**CGC21_12120, Calpain cysteine protease family protein, Leishmania donovani**

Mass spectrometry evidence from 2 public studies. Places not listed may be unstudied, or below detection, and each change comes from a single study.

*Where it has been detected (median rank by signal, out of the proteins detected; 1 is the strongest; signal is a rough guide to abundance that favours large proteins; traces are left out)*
• cultured cells [#230 of 5600 (1 study)]
• axenic amastigotes [#360 of 2500 (1 study)]

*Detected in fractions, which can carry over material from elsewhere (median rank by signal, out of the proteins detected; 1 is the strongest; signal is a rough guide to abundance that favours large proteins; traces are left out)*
• cultured cells, culture medium [#80 of 630 (1 study)]